PADG_05904 (Dihydrolipoyllysine-residue succinyltransferase) in Paracoccidioides brasiliensis

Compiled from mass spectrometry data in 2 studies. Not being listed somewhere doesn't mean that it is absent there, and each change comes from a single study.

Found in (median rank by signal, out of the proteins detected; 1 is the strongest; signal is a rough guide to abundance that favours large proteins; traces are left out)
- cultured cells; #340 of 1800 (1 study)
- yeast cells; #840 of 1200 (1 study)

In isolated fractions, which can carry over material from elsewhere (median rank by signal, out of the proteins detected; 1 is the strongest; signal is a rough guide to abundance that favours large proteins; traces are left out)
- cultured cells, extracellular vesicles; #180 of 660 (1 study)